**Schizosaccharomyces pombe 1,3-beta-glucan synthase component bgs4 (bgs4)**

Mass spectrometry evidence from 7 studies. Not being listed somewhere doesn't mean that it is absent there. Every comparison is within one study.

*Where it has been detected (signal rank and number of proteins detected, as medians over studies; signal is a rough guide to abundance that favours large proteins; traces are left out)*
  cultured cells  #330 of 2400 (4 studies, 280 to 1400)

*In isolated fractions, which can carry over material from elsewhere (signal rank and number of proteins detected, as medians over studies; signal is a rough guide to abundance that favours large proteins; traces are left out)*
  cultured cells, culture medium  #620 of 2800 (1 study)

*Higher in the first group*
  thiamine (3 h, slp1 repression) vs no thiamine (3 h) [fission yeast p41-nmt1:slp1 cells grown in EMM]: 1.7-fold (n=4)
  thiamine (4 h, slp1 repression) vs 0 h [fission yeast p41-nmt1:slp1 cells grown in EMM]: 2-fold (n=4)
  thiamine (5 h, slp1 repression) vs 0 h [fission yeast p41-nmt1:slp1 cells grown in EMM]: 2.2-fold (n=4)
  thiamine (6 h, slp1 repression) vs 0 h [fission yeast p41-nmt1:slp1 cells grown in EMM]: 2.5-fold (n=4)

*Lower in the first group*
  phosphate-free medium for 24 h vs before starvation [Schizosaccharomyces pombe whole-cell lysates]: 1.4-fold

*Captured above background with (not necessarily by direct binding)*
  Hap2-GFP pull-down vs untagged control [anti-GFP pull-downs from fission yeast cells]: 6.9-fold (n=3)